== Canis lupus Glycerol-3-phosphate acyltransferase 3 (GPAT3) ==

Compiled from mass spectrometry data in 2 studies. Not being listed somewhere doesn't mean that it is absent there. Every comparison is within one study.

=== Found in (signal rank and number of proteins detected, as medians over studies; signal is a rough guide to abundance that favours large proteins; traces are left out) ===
  endothelial colony-forming cells — #4100 of 7200 (1 study)

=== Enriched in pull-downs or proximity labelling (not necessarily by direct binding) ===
  anti-GFP pull-downs from MDCK-C7 cells expressing tagged human claudins or GFP | claudin 10b pull-down vs GFP alone | 3.3x (n=4)
  anti-GFP pull-downs from MDCK-C7 cells expressing tagged human claudins or GFP | claudin 11 pull-down vs GFP alone | 2.4x (n=4)
  anti-GFP pull-downs from MDCK-C7 cells expressing tagged human claudins or GFP | claudin 12 pull-down vs GFP alone | 5x (n=4)
  anti-GFP pull-downs from MDCK-C7 cells expressing tagged human claudins or GFP | claudin 15 pull-down vs GFP alone | 3.3x (n=4); this study has 3 more such comparisons